Medium/long-chain acyl-CoA thioesterase YigI (BP1448), Bordetella pertussis

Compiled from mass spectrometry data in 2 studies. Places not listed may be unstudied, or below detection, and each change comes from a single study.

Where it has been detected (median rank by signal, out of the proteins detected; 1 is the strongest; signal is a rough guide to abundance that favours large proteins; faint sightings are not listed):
* cultured cells [#1100 of 2300 (1 study)]

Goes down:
* Bordetella pertussis Tohama I cultured in Steiner-Scholte medium; hfq deletion vs wild type, both in iron-replete medium: quantified only in WT iron-replete (n=4)
* Bordetella pertussis Tohama I cultured in Steiner-Scholte medium; hfq deletion vs wild type, both in iron-depleted medium: quantified only in WT iron-depleted (n=4)